Saccharomyces cerevisiae EGT2, Protein EGT2 [P42835]

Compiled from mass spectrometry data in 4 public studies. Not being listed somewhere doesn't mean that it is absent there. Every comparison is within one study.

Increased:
- tunicamycin (4 h) vs untreated, in rpn4 deletion cells, in wild-type Saccharomyces cerevisiae cells grown in SCD medium: quantified only in rpn4 tunicamycin 4 h (n=4)
- 2 h recovery vs YPE growth, wild type, in Saccharomyces cerevisiae cells: 2.2x (n=3)

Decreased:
- 2 h glycerol at 37°C vs glucose, wild type, in Saccharomyces cerevisiae BY4741 cells: 2.7x (n=4)
- oleate vs glucose as carbon source, in whole cells of Saccharomyces cerevisiae strain BY4741: 4.6x (n=4)